== High affinity immunoglobulin gamma Fc receptor I (FCGR1A), Homo sapiens ==

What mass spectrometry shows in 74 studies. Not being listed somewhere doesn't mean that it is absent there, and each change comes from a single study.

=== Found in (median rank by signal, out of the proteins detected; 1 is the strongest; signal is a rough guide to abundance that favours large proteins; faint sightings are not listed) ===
colon organoids — #560 of 7500 (1 study)
colon goblet cells — #640 of 6800 (1 study)
olfactory mucosa — #600 of 3300 (1 study)
transplanted colon organoids — #1000 of 4700 (1 study)
meninges — #1100 of 3100 (1 study)
microglia — #1700 of 7200 (1 study)
iPSC-derived microglia — #1400 of 5000 (2 studies, 1200 to 1600)
monocyte-derived macrophages — #1600 of 5800 (3 studies, 1200 to 2200)
MV4-11 cells — #1500 of 5300 (2 studies, 870 to 2200)
skull — #1300 of 3300 (1 study)
iPSC-derived macrophages — #1700 of 5300 (3 studies, 1600 to 2800)
THP-1 cells — #1900 of 5900 (7 studies, 1600 to 3100)
carotid atherosclerotic plaque — #1800 of 4400 (1 study)
AML blasts — #2100 of 5800 (2 studies, 1000 to 3200)
OCI-AML2 cells — #1900 of 4400 (1 study)
THP-1 macrophages — #2200 of 5200 (4 studies, 1400 to 2600)
intermediate monocytes — #2000 of 4100 (1 study)
pleura — #2300 of 5500 (1 study)
blood neutrophils — #2100 of 3900 (2 studies, 1500 to 2800)
kidney — #2700 of 6400 (1 study)
liver — #2600 of 5600 (3 studies, 1600 to 2700)
thoracic aorta — #3000 of 6800 (1 study)
bile duct — #2500 of 4600 (1 study)
OCI-AML3 cells — #2500 of 4300 (1 study)
pancreatic stroma — #2800 of 5300 (1 study)
skin — #2600 of 4700 (1 study)
lung tumor — #3300 of 6800 (2 studies, 2500 to 4100)
craniopharyngioma — #3000 of 5300 (1 study)
AML cells — #3400 of 6600 (1 study)
exocrine pancreas parenchyma — #3200 of 5900 (1 study)
lung — #4000 of 8800 (1 study)
synovial membrane — #3600 of 7000 (1 study)
CA1 region of hippocampus — #3200 of 5300 (1 study)
cerebral cortex — #3600 of 6100 (2 studies, 2800 to 4300)
OVCAR-8 cells — #3700 of 6000 (1 study)
melanoma — #3700 of 6100 (2 studies, 2600 to 4800)
colon — #3300 of 4800 (1 study)
ovarian tumor — #4500 of 8900 (1 study)
peripheral blood AML blasts — #3600 of 5500 (1 study)
brain — #3600 of 5500 (2 studies, 3100 to 4200)
hippocampus — #3600 of 5300 (1 study)
pelvis — #3700 of 5400 (1 study)
liver metastasis — #4300 of 7000 (1 study)
pancreatic tumor — #4800 of 7600 (1 study)
metastatic pancreatic ductal adenocarcinoma tumor — #4800 of 7000 (1 study)
mobilized peripheral blood CD34+ cells — #5500 of 8300 (1 study)
head and neck squamous cell carcinoma tumor — #6100 of 9200 (1 study)
colorectal tumor — #7000 of 10000 (1 study)

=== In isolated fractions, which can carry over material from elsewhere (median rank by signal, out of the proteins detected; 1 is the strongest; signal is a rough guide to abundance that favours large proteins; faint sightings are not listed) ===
THP-1 cells, cell surface — #80 of 540 (1 study)
ascites, extracellular vesicles — #870 of 2900 (1 study)

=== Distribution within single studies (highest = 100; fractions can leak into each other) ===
Kupffer cells 100

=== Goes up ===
engineered cardiac microtissues from human embryonic stem cell-derived cardiomyocytes and fibroblasts; hESC-macrophage engraftment vs no macrophages, day 3: quantified only in Macrophage day 3 (n=7)
extracellular vesicles isolated from the interstitium of human colon tissue; colon tumour vs non-tumour mucosa: 2.8x (n=10)
formalin-fixed paraffin-embedded liver tissue from patients with hepatocellular carcinoma; lymphocyte-rich hepatocellular carcinoma vs adjacent normal tissue: 2.3x (n=13)
lung tissue of non-small cell lung cancer patients; lung tumor vs normal tumor-adjacent tissue: 1.9x (n=25)
WHO grade I meningioma tumour tissue from patients; formalin-fixed paraffin-embedded vs fresh frozen preservation: 1.8x (n=8)
surface proteins of human monocyte-derived macrophages differentiated in culture from CD14+ blood monocytes; interferon gamma (M1 polarisation) vs M-CSF-only control: 2.9x (n=2)
sonicate fluid from arthroplasty components removed at revision surgery from people; periprosthetic joint infection vs non-infectious arthroplasty failure: 2.3x (n=24)
human THP-1 monocytic cells; 40 nM bis-HTE-dd-cGAMP for 18 h vs untreated: 2.3x (n=4)
PMA-differentiated human THP-1 macrophages; MVA infection (12 h) vs mock-infected (12 h): 1.8x (n=2)
PMA-differentiated human THP-1 macrophages; MVA infection with cytosine arabinoside (12 h) vs mock-infected (12 h): 1.8x (n=2)
PMA-differentiated human THP-1 macrophages; M1-like polarization (IFN-gamma + LPS) vs M0 macrophages: 2.7x (n=3)

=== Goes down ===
human iPSC-derived macrophages (KOLF2 line) differentiated in culture; LPS (24 h) vs unstimulated: 1.6x (n=3)
fresh-frozen tumour tissue from patients with liver or bile duct cancers; hepatocellular carcinoma vs intrahepatic cholangiocarcinoma on normal liver: 6.2x (n=6)
human MOLM-14 acute myeloid leukemia cells; crenolanib plus HPI-1 combination vs DMSO control: 1.6x (n=3)
surface proteins of human monocyte-derived macrophages differentiated in culture from CD14+ blood monocytes; interleukin-4 (M2a polarisation) vs M-CSF-only control: 5.4x (n=2)
PMA-differentiated human THP-1 macrophages; M2-like polarization (IL-4 + IL-13) vs M0 macrophages: 2.4x (n=3)

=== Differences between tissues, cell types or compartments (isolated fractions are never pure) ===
archival FFPE triple-negative breast cancer tissue, laser-microdissected cellular neighborhoods; immune-enriched vs tumor-enriched cellular neighborhood: quantified only in immune-enriched (n=4)